## DHFR (Dihydrofolate reductase) in Equus caballus [A0A9L0SH18]

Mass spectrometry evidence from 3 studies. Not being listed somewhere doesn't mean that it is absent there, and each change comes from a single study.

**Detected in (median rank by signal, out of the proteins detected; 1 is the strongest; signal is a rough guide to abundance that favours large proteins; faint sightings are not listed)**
  yolk sac fluid [rank 250 of 660 (1 study)]
  myofibroblasts [rank 1400 of 3200 (1 study)]
  superficial digital flexor tendon [rank 2200 of 4600 (1 study)]
  common digital extensor tendon [rank 2200 of 3800 (1 study)]